# ESYT1 (Extended synaptotagmin 1), Equus caballus

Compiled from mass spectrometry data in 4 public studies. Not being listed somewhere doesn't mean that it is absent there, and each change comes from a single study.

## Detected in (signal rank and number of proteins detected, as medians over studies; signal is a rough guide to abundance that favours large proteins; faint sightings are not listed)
myofibroblasts — rank 400 of 3200 (1 study)
right atrium — rank 820 of 4800 (1 study)
common digital extensor tendon — rank 800 of 3800 (1 study)
deep digital flexor tendon — rank 810 of 3900 (1 study)
superficial digital flexor tendon — rank 900 of 4600 (1 study)
right ventricle — rank 1000 of 4600 (1 study)
left ventricle — rank 1000 of 4500 (1 study)
left atrium — rank 1000 of 4500 (1 study)
endometrium — rank 1300 of 2000 (1 study)